## pilV – Type 4 fimbrial biogenesis protein PilV in Pseudomonas aeruginosa

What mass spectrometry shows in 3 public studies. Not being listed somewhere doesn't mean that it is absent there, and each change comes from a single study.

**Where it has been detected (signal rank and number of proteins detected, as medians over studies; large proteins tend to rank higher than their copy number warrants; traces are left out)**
• cultured cells; no. 1600 of 3300 (3 studies, 980 to 2200)
• cultured cells (Pseudomonas aeruginosa with Pseudomonas phage phiKZ); no. 1600 of 3300 (1 study)
• intracellular in epithelial cells (Pseudomonas aeruginosa with Homo sapiens); no. 1800 of 4200 (1 study)